**Nitrososphaera viennensis NVIE_020320 – Putative nucleic-acid-binding protein**

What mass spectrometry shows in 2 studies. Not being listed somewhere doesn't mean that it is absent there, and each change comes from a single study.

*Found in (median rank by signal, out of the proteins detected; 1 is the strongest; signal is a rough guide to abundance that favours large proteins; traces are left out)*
- cultured cells: rank 190 of 1100 (2 studies, 180 to 200)

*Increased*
- Nitrososphaera viennensis strain EN76 cultures | 0.1 mM vs 2 mM inorganic carbon, with catalase | 2.5-fold (n=9)
- Nitrososphaera viennensis strain EN76 cultures | 0 mM vs 0.25 mM inorganic carbon, with pyruvate | 3.1-fold (n=5)
- Nitrososphaera viennensis strain EN76 cultures | 0.1 mM vs 0.25 mM inorganic carbon, with pyruvate | 2.1-fold (n=5)